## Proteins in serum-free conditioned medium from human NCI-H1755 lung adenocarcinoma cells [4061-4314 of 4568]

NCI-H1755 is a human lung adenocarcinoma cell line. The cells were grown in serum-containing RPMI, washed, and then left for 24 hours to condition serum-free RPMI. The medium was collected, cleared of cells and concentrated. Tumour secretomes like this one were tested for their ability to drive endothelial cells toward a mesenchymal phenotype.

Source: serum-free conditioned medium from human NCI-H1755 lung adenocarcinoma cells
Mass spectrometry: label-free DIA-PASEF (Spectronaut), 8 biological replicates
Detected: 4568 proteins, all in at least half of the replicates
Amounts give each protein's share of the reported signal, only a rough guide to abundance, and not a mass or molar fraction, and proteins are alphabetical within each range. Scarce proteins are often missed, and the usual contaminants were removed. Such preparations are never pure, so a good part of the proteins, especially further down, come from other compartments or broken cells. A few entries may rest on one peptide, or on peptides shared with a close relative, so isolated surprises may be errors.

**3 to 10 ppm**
1-aminocyclopropane-1-carboxylate synthase-like protein 1 (ACCS); Peroxisomal acyl-coenzyme A oxidase 1 (ACOX1): annotated in: peroxisome; Prostatic acid phosphatase (ACP3): annotated in: secreted and cell membrane; ADAMTS-like protein 4 (ADAMTSL4): annotated in: secreted and extracellular space; Adhesion G protein-coupled receptor E5 (ADGRE5): annotated in: cell membrane and secreted; Adhesion G protein-coupled receptor L1 (ADGRL1): annotated in: cell membrane and cell projection; ADP-dependent glucokinase (ADPGK): annotated in: secreted; Alkyldihydroxyacetonephosphate synthase, peroxisomal (AGPS): annotated in: peroxisome; Anterior gradient protein 2 homolog (AGR2): annotated in: secreted and endoplasmic reticulum; A-kinase anchor protein 1, mitochondrial (AKAP1): annotated in: mitochondrion; RAC-alpha serine/threonine-protein kinase (AKT1): annotated in: cytoplasm and nucleus.
UDP-N-acetylglucosamine transferase subunit ALG13 (ALG13): annotated in: endoplasmic reticulum; Anaphase-promoting complex subunit 2 (ANAPC2); Anaphase-promoting complex subunit 5 (ANAPC5): annotated in: nucleus and cytoplasm; Serine/threonine-protein phosphatase 6 regulatory ankyrin repeat subunit A (ANKRD28): annotated in: nucleus and nucleoplasm; Ankyrin repeat and SAM domain-containing protein 1A (ANKS1A): annotated in: cytoplasm and cell projection; Annexin A8-like protein 1 (ANXA8L1); Aprataxin (APTX): annotated in: nucleus and nucleoplasm; Serine/threonine-protein kinase A-Raf (ARAF); Rho guanine nucleotide exchange factor 18 (ARHGEF18): annotated in: cytoplasm and cytoskeleton; Beta-arrestin-1 (ARRB1): annotated in: cytoplasm and nucleus; Activating signal cointegrator 1 complex subunit 3 (ASCC3): annotated in: nucleus and cytoplasm.
Autophagy-related protein 13 (ATG13): annotated in: cytoplasm and cytosol; Sarcoplasmic/endoplasmic reticulum calcium ATPase 2 (ATP2A2): annotated in: endoplasmic reticulum and sarcoplasmic reticulum membrane; V-type proton ATPase 116 kDa subunit a 1 (ATP6V0A1): annotated in: cytoplasmic vesicle and clathrin-coated vesicle membrane; Aurora kinase A (AURKA): annotated in: cytoplasm and cytoskeleton; Beta-1,4 N-acetylgalactosaminyltransferase 1 (B4GALNT1): annotated in: Golgi; Bcl2-associated agonist of cell death (BAD): annotated in: mitochondrion and cytoplasm; Bcl-2 homologous antagonist/killer (BAK1): annotated in: mitochondrion; HMG box transcription factor BBX (BBX): annotated in: nucleus; Dual E2 ubiquitin-conjugating enzyme/E3 ubiquitin-protein ligase BIRC6 (BIRC6): annotated in: Golgi and endosome; BLOC-1-related complex subunit 6 (BORCS6): annotated in: lysosome; BLOC-1-related complex subunit 7 (BORCS7): annotated in: lysosome.
Ribosome biogenesis protein BRX1 homolog (BRIX1): annotated in: nucleus and nucleolus; Mitotic checkpoint serine/threonine-protein kinase BUB1 (BUB1): annotated in: nucleus and chromosome; BUD13 homolog (BUD13): annotated in: nucleus; UPF0488 protein C8orf33 (C8orf33); Calmodulin-regulated spectrin-associated protein 1 (CAMSAP1): annotated in: cytoplasm and cytoskeleton; Girdin (CCDC88A): annotated in: cell membrane and cytoplasm; Cyclin-D1-binding protein 1 (CCNDBP1): annotated in: cytoplasm and nucleus; Cyclin-T1 (CCNT1): annotated in: nucleus; CD302 antigen (CD302): annotated in: membrane and cell projection; Cyclin-dependent kinase 4 (CDK4): annotated in: cytoplasm and nucleus; Cyclin-dependent kinase 8 (CDK8): annotated in: nucleus.
Centromere protein S (CENPS): annotated in: nucleus and chromosome; Centromere protein X (CENPX): annotated in: nucleus and chromosome; Ceramide transfer protein (CERT1): annotated in: cytoplasm and Golgi; Centrin-3 (CETN3): annotated in: cytoplasm and cytoskeleton; Chromatin assembly factor 1 subunit A (CHAF1A): annotated in: nucleus; Chromodomain-helicase-DNA-binding protein 8 (CHD8): annotated in: nucleus; Carbohydrate sulfotransferase 12 (CHST12): annotated in: Golgi; Carbohydrate sulfotransferase 3 (CHST3): annotated in: Golgi; Chromatin target of PRMT1 protein (CHTOP): annotated in: nucleus and nucleolus; CLIP-associating protein 2 (CLASP2): annotated in: cytoplasm and cytoskeleton; Calmin (CLMN): annotated in: membrane.
Mitochondrial disaggregase (CLPB): annotated in: mitochondrion; ATP-dependent clpX-like chaperone, mitochondrial (CLPX): annotated in: mitochondrion; Collagen alpha-1(XIV) chain (COL14A1): annotated in: secreted and extracellular space; COMM domain-containing protein 1 (COMMD1): annotated in: nucleus and cytoplasm; COMM domain-containing protein 8 (COMMD8): annotated in: cytoplasm and nucleus; Copine-8 (CPNE8); Probable serine carboxypeptidase CPVL (CPVL); Protein CUSTOS (CUSTOS): annotated in: nucleus; Spliceosome-associated protein CWC15 homolog (CWC15): annotated in: nucleus; Disabled homolog 2 (DAB2): annotated in: cytoplasm and cytoplasmic vesicle; Small ribosomal subunit protein mS29 (DAP3): annotated in: mitochondrion.
Deleted in azoospermia protein 2 (DAZ2/DAZ4/DAZ1/…): annotated in: cytoplasm and nucleus; Lipoamide acyltransferase component of branched-chain alpha-keto acid dehydrogenase complex, mitochondrial (DBT): annotated in: mitochondrion; DDB1- and CUL4-associated factor 11 (DCAF11); Pre-mRNA-splicing factor ATP-dependent RNA helicase PRP16 (DHX38): annotated in: nucleus; Protein diaphanous homolog 2 (DIAPH2): annotated in: cytoplasm and cytosol; DNL-type zinc finger protein (DNLZ): annotated in: mitochondrion; DNA (cytosine-5)-methyltransferase 3A (DNMT3A): annotated in: nucleus and chromosome; Enhancer of mRNA-decapping protein 3 (EDC3): annotated in: cytoplasm and p-body; Eukaryotic translation initiation factor 2D (EIF2D): annotated in: cytoplasm; Eukaryotic translation initiation factor 4E type 2 (EIF4E2): annotated in: cytoplasm and p-body; ETS-related transcription factor Elf-1 (ELF1): annotated in: nucleus.
Epsin-2 (EPN2): annotated in: cytoplasm and cytoplasmic vesicle; Proepiregulin (EREG): annotated in: secreted and extracellular space; ERBB receptor feedback inhibitor 1 (ERRFI1): annotated in: cytoplasm and cell membrane; Exocyst complex component 5 (EXOC5): annotated in: cytoplasm and midbody; Protein FAM76A (FAM76A); Fructose-1,6-bisphosphatase 1 (FBP1); Peptidyl-prolyl cis-trans isomerase FKBP14 (FKBP14): annotated in: endoplasmic reticulum; FK506-binding protein 15 (FKBP15): annotated in: cytoplasm and cell projection; Vascular endothelial growth factor receptor 3 (FLT4): annotated in: cell membrane and cytoplasm; Formin-binding protein 1-like (FNBP1L): annotated in: cytoplasm and cytoskeleton; Forkhead box protein J3 (FOXJ3): annotated in: nucleus.
Extracellular matrix organizing protein FRAS1 (FRAS1): annotated in: cell membrane; Alpha-(1,6)-fucosyltransferase (FUT8): annotated in: Golgi; Gigaxonin (GAN): annotated in: cytoplasm and cytoskeleton; Glyceraldehyde-3-phosphate dehydrogenase, testis-specific (GAPDHS): annotated in: cytoplasm; Guanine nucleotide-binding protein subunit beta-4 (GNB4); G patch domain-containing protein 8 (GPATCH8); HEAT repeat-containing protein 1 (HEATR1): annotated in: nucleus and nucleolus; E3 ubiquitin-protein ligase HECTD1 (HECTD1); Homogentisate 1,2-dioxygenase (HGD); Signal peptide peptidase (HM13): annotated in: endoplasmic reticulum and membrane; High mobility group protein 20A (HMG20A): annotated in: nucleus.
Putative heat shock protein HSP 90-alpha A5 (HSP90AA5P): annotated in: cytoplasm; Serine protease HTRA4 (HTRA4): annotated in: secreted; Inner centromere protein (INCENP): annotated in: nucleus and chromosome; Integrator complex subunit 14 (INTS14): annotated in: nucleus; Integrator complex subunit 6 (INTS6): annotated in: nucleus and chromosome; Integrator complex subunit 7 (INTS7): annotated in: nucleus and chromosome; Integrator complex subunit 9 (INTS9): annotated in: nucleus and cytoplasm; Interferon regulatory factor 2-binding protein 1 (IRF2BP1): annotated in: nucleus; T-cell immunomodulatory protein (ITFG1): annotated in: secreted and membrane; Integrin alpha-1 (ITGA1): annotated in: membrane; Uncharacterized protein KIAA1143 (KIAA1143).
Kinase D-interacting substrate of 220 kDa (KIDINS220): annotated in: membrane and late endosome; Kinesin-like protein KIF13A (KIF13A): annotated in: cytoplasm and cytoskeleton; Kinesin-like protein KIF3A (KIF3A): annotated in: cytoplasm and cytoskeleton; Chromosome-associated kinesin KIF4B (KIF4B): annotated in: nucleus and cytoplasm; Protein KRI1 homolog (KRI1); La-related protein 4 (LARP4): annotated in: cytoplasm and stress granule; Phosphatidylcholine-sterol acyltransferase (LCAT): annotated in: secreted; LIM domain-binding protein 1 (LDB1): annotated in: nucleus; Leukemia inhibitory factor (LIF): annotated in: secreted; DNA ligase 3 (LIG3): annotated in: mitochondrion and nucleus; LIM domain-containing protein 1 (LIMD1): annotated in: cytoplasm and nucleus.
Protein LSM14 homolog B (LSM14B): annotated in: cytoplasm and cytoplasmic ribonucleoprotein granule; MAP kinase-activating death domain protein (MADD): annotated in: cell membrane and cytoplasm; Protein MAK16 homolog (MAK16): annotated in: nucleus and nucleolus; Mannosyl-oligosaccharide 1,2-alpha-mannosidase IB (MAN1A2): annotated in: Golgi; Mitogen-activated protein kinase kinase kinase kinase 5 (MAP4K5): annotated in: cytoplasm; Microtubule-associated protein 9 (MAP9): annotated in: cytoplasm and cytoskeleton; Germinal-center associated nuclear protein (MCM3AP): annotated in: nucleus and nuclear pore complex; Mediator of RNA polymerase II transcription subunit 1 (MED1): annotated in: nucleus; Mediator of RNA polymerase II transcription subunit 15 (MED15): annotated in: cytoplasm and nucleus; RNA N(6)-adenosine-methyltransferase METTL16 (METTL16): annotated in: nucleus and cytoplasm; Melanophilin (MLPH): annotated in: cytoplasm.
Neprilysin (MME): annotated in: cell membrane; ATPase MORC2 (MORC2): annotated in: nucleus and cytoplasm; MRG/MORF4L-binding protein (MRGBP): annotated in: nucleus; Large ribosomal subunit protein mL43 (MRPL43): annotated in: mitochondrion; Mitochondrial peptide methionine sulfoxide reductase (MSRA): annotated in: mitochondrion and cytoplasm; Metastasis-associated protein MTA3 (MTA3): annotated in: nucleus and cytoplasm; Phosphatidylinositol-3,5-bisphosphate 3-phosphatase MTMR6 (MTMR6): annotated in: cytoplasm and endoplasmic reticulum; Serine/threonine-protein kinase mTOR (MTOR): annotated in: lysosome and endoplasmic reticulum; Methionine synthase (MTR): annotated in: cytoplasm; Matrix-remodeling-associated protein 7 (MXRA7): annotated in: membrane; N-alpha-acetyltransferase 30 (NAA30): annotated in: cytoplasm and nucleus.
Condensin-2 complex subunit D3 (NCAPD3): annotated in: nucleus; NADH dehydrogenase [ubiquinone] 1 alpha subcomplex subunit 2 (NDUFA2): annotated in: mitochondrion; NADH dehydrogenase [ubiquinone] 1 alpha subcomplex assembly factor 8 (NDUFAF8): annotated in: mitochondrion; NADH-ubiquinone oxidoreductase 75 kDa subunit, mitochondrial (NDUFS1): annotated in: mitochondrion; Neuronal growth regulator 1 (NEGR1): annotated in: cell membrane; Nuclear transcription factor Y subunit alpha (NFYA): annotated in: nucleus; Actin remodeling regulator NHS (NHS): annotated in: apical cell membrane and cell projection; MKI67 FHA domain-interacting nucleolar phosphoprotein (NIFK): annotated in: nucleus and nucleolus; Nipped-B-like protein (NIPBL): annotated in: nucleus and chromosome; Glucocorticoid receptor (NR3C1): annotated in: cytoplasm and nucleus; Nuclear respiratory factor 1 (NRF1): annotated in: nucleus.
Endoplasmic reticulum protein SC65 (P3H4): annotated in: endoplasmic reticulum; PPP2R1A-PPP2R2A-interacting phosphatase regulator 1 (PABIR1): annotated in: nucleus and cytoplasm; 4'-phosphopantetheine phosphatase (PANK4): annotated in: cytoplasm; Papilin (PAPLN): annotated in: secreted; Propionyl-CoA carboxylase alpha chain, mitochondrial (PCCA): annotated in: mitochondrion; Protocadherin-1 (PCDH1): annotated in: cell junction and cell membrane; Protocadherin-9 (PCDH9): annotated in: cell membrane; Proprotein convertase subtilisin/kexin type 9 (PCSK9): annotated in: cytoplasm and secreted; Programmed cell death protein 2-like (PDCD2L); 3-phosphoinositide-dependent protein kinase 1 (PDPK1/PDPK2P): annotated in: cytoplasm and nucleus; Pescadillo homolog (PES1): annotated in: nucleus and nucleolus.
PHD finger protein 14 (PHF14): annotated in: nucleus and chromosome; Phosphoinositide 3-kinase regulatory subunit 4 (PIK3R4): annotated in: late endosome and cytoplasmic vesicle; PIN2/TERF1-interacting telomerase inhibitor 1 (PINX1): annotated in: nucleus and nucleolus; Polyamine-modulated factor 1 (PMF1): annotated in: nucleus and chromosome; Pogo transposable element with ZNF domain (POGZ): annotated in: nucleus and chromosome; DNA-directed RNA polymerase I subunit RPA43 (POLR1F): annotated in: nucleus and nucleolus; Protein O-mannose kinase (POMK): annotated in: endoplasmic reticulum; Suppressor of SWI4 1 homolog (PPAN): annotated in: nucleus and nucleolus; cAMP-dependent protein kinase type I-beta regulatory subunit (PRKAR1B): annotated in: cell membrane; Pre-mRNA-processing factor 6 (PRPF6): annotated in: nucleus and nucleoplasm; Ras-related protein Rab-5B (RAB5B): annotated in: cell membrane and early endosome membrane.
Rab GTPase-activating protein 1 (RABGAP1): annotated in: cytoplasm and cytosol; RalA-binding protein 1 (RALBP1): annotated in: cell membrane and cytoplasm; Ran guanine nucleotide release factor (RANGRF): annotated in: nucleus and cytoplasm; Ras GTPase-activating protein nGAP (RASAL2); RNA 3'-terminal phosphate cyclase-like protein (RCL1): annotated in: nucleus and nucleolus; REST corepressor 3 (RCOR3): annotated in: nucleus; Reversion-inducing cysteine-rich protein with Kazal motifs (RECK): annotated in: cell membrane; Receptor expression-enhancing protein 4 (REEP4): annotated in: endoplasmic reticulum; DNA-binding protein REPIN1 (REPIN1): annotated in: nucleus and cytoplasm; Replication factor C subunit 1 (RFC1): annotated in: nucleus; Antiviral innate immune response receptor RIG-I (RIGI): annotated in: cytoplasm and cell projection.
E3 ubiquitin-protein ligase RING1 (RING1): annotated in: nucleus; RNA polymerase II-associated protein 1 (RPAP1): annotated in: nucleus; Ribonuclease P protein subunit p38 (RPP38): annotated in: nucleus and nucleolus; Small ribosomal subunit protein eS4, Y isoform 1 (RPS4Y1); RRP15-like protein (RRP15); RING1 and YY1-binding protein (RYBP): annotated in: nucleus and cytoplasm; Sterile alpha motif domain-containing protein 1 (SAMD1): annotated in: nucleus and chromosome; Deoxynucleoside triphosphate triphosphohydrolase SAMHD1 (SAMHD1): annotated in: nucleus and chromosome; Histone deacetylase complex subunit SAP130 (SAP130): annotated in: nucleus; Septin-6 (SEPTIN6): annotated in: cytoplasm and cytoskeleton; Tyrosine-protein phosphatase non-receptor type substrate 1 (SIRPA): annotated in: membrane.
Solute carrier family 12 member 7 (SLC12A7): annotated in: cell membrane; Equilibrative nucleoside transporter 1 (SLC29A1): annotated in: basolateral cell membrane and apical cell membrane; High affinity copper uptake protein 1 (SLC31A1): annotated in: cell membrane and early endosome membrane; Sodium bicarbonate cotransporter 3 (SLC4A7): annotated in: basolateral cell membrane and apical cell membrane; Pre-mRNA-splicing factor SLU7 (SLU7): annotated in: nucleus and cytoplasm; SWI/SNF-related matrix-associated actin-dependent regulator of chromatin subfamily A containing DEAD/H box 1 (SMARCAD1): annotated in: nucleus and chromosome; Serine/threonine-protein kinase SMG1 (SMG1): annotated in: nucleus and cytoplasm; Nonsense-mediated mRNA decay factor SMG9 (SMG9); Sorting nexin-17 (SNX17): annotated in: cytoplasm and early endosome; Sortilin-related receptor (SORL1): annotated in: Golgi and endosome membrane; Ankyrin repeat domain-containing protein SOWAHC (SOWAHC).
Transcription factor Sp1 (SP1): annotated in: nucleus and cytoplasm; Spermatogenesis-associated serine-rich protein 2 (SPATS2): annotated in: cytoplasm; Kunitz-type protease inhibitor 2 (SPINT2): annotated in: cell membrane and cytoplasm; Serine/arginine-rich splicing factor 11 (SRSF11): annotated in: nucleus; Signal transducer and activator of transcription 5A (STAT5A/STAT5B): annotated in: cytoplasm and nucleus; Stomatin (STOM): annotated in: cell membrane and cytoplasm; Sushi, von Willebrand factor type A, EGF and pentraxin domain-containing protein 1 (SVEP1): annotated in: secreted and nucleus; Synergin gamma (SYNRG): annotated in: cytoplasm and Golgi; Protein TASOR 2 (TASOR2); TBC1 domain family member 10A (TBC1D10A): annotated in: cell projection and microvillus; Transducin beta-like protein 3 (TBL3): annotated in: nucleus and nucleolus.
Calcineurin B homologous protein 3 (TESC): annotated in: nucleus and cytoplasm; Transcription factor Dp-1 (TFDP1): annotated in: nucleus and cytoplasm; tRNA (32-2'-O)-methyltransferase regulator THADA (THADA); tRNA (guanine(6)-N(2))-methyltransferase THUMP3 (THUMPD3): annotated in: cytoplasm; Fructose-2,6-bisphosphatase TIGAR (TIGAR): annotated in: cytoplasm and nucleus; TATA element modulatory factor (TMF1): annotated in: cytoplasm and nucleus; Trinucleotide repeat-containing gene 6B protein (TNRC6B): annotated in: cytoplasm and p-body; Torsin-3A (TOR3A): annotated in: cytoplasm and endoplasmic reticulum; TNF receptor-associated factor 2 (TRAF2): annotated in: cytoplasm; Trafficking protein particle complex subunit 8 (TRAPPC8): annotated in: Golgi; Transcription intermediary factor 1-alpha (TRIM24): annotated in: nucleus and cytoplasm.
E3 ubiquitin-protein ligase TRIP12 (TRIP12): annotated in: nucleus and nucleoplasm; Telomerase RNA component interacting RNase (TRIR); Tetratricopeptide repeat protein 27 (TTC27); Dual specificity protein kinase TTK (TTK); UL16-binding protein 2 (ULBP2): annotated in: cell membrane and endoplasmic reticulum; U3 small nucleolar RNA-associated protein 18 homolog (UTP18): annotated in: nucleus and nucleolus; U3 small nucleolar RNA-associated protein 25 homolog (UTP25): annotated in: nucleus and nucleolus; Something about silencing protein 10 (UTP3): annotated in: nucleus and nucleolus; Protein UXT (UXT): annotated in: cytoplasm and nucleus; Vacuolar protein sorting-associated protein 37A (VPS37A): annotated in: late endosome membrane and nucleus; V-type immunoglobulin domain-containing suppressor of T-cell activation (VSIR): annotated in: cell membrane.
Putative WAS protein family homolog 3 (WASH3P/WASH2P): annotated in: early endosome and early endosome membrane; WD repeat-containing protein 26 (WDR26): annotated in: cytoplasm and nucleus; Splicing factor YJU2 (YJU2): annotated in: nucleus; Transcriptional repressor protein YY1 (YY1): annotated in: nucleus; Zinc finger CCHC-type and RNA-binding motif-containing protein 1 (ZCRB1): annotated in: nucleus and nucleoplasm; Zinc finger E-box-binding homeobox 1 (ZEB1): annotated in: nucleus; Zinc finger protein 45 (ZNF45): annotated in: nucleus; Zinc finger protein 593 (ZNF593): annotated in: nucleus and nucleolus; E3 ubiquitin-protein ligase ZNF598 (ZNF598): annotated in: cytoplasm and cytosol; Zinc finger protein 687 (ZNF687): annotated in: cytoplasm and nucleus; Zinc finger protein 768 (ZNF768): annotated in: nucleus and chromosome.
Protein zwilch homolog (ZWILCH): annotated in: chromosome and centromere.